Title: Enhancer of mRNA-decapping protein 3 (Edc3), Rattus norvegicus

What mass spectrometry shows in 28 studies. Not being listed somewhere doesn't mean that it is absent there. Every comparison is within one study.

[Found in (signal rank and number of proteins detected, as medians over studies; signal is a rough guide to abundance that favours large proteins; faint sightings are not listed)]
heart primordium: no. 1900 of 7200 (1 study)
INS-1 cells: no. 1900 of 5000 (1 study)
primitive heart tube: no. 2300 of 7100 (1 study)
Sertoli cells: no. 2000 of 4400 (1 study)
astrocytes: no. 1800 of 3700 (1 study)
cortical neurons: no. 2200 of 4700 (1 study)
INS-1E cells: no. 3300 of 10000 (1 study)
spinal cord: no. 2800 of 6700 (2 studies, 1700 to 3900)
hippocampus: no. 3300 of 8500 (2 studies, 3000 to 3600)
atrial cardiomyocytes: no. 2500 of 4400 (1 study)
PC12 cells: no. 2400 of 3700 (2 studies, 2300 to 2500)
spermatids: no. 2600 of 4200 (1 study)
RCS cells: no. 2300 of 3400 (1 study)
NR8383 cells: no. 3100 of 6000 (1 study)
submandibular gland: no. 2800 of 4700 (1 study)
spermatocytes: no. 2800 of 4300 (1 study)
cultured neuronal cells: no. 3400 of 6300 (1 study)
thymus: no. 2600 of 3800 (1 study)
prostate: no. 2700 of 3900 (1 study)
kidney: no. 3900 of 7600 (2 studies, 3300 to 4400)
bone marrow mesenchymal stromal cells: no. 4100 of 7300 (1 study)
cardiomyocytes: no. 3700 of 5500 (1 study)
frontal cortex: no. 4100 of 6700 (1 study)
heart: no. 4400 of 6700 (1 study)
neurointermediate lobe of pituitary: no. 4600 of 7400 (2 studies, 3900 to 5300)

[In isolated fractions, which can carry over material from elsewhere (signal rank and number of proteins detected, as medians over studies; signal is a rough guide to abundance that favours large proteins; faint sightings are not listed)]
INS-1E cells, nucleus: no. 2100 of 9300 (1 study)

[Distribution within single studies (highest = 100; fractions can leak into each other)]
fractions of INS-1E cells: nucleus 100, cytoplasm 54, whole 44, membranes 31

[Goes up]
3 days of differentiation vs undifferentiated myoblasts, in membrane-enriched fraction of rat L6 myoblast cell line differentiated into myotubes: 1.3x (n=3)

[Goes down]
Torin1 vs untreated, wild type, in rat RCS chondrosarcoma cells: 1.5x (n=4)

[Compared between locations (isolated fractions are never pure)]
membrane fraction vs total lysate, in Rattus norvegicus INS-1E cells: 1.7x lower (n=3)
nucleus vs total lysate, in Rattus norvegicus INS-1E cells: 2.1x higher (n=3)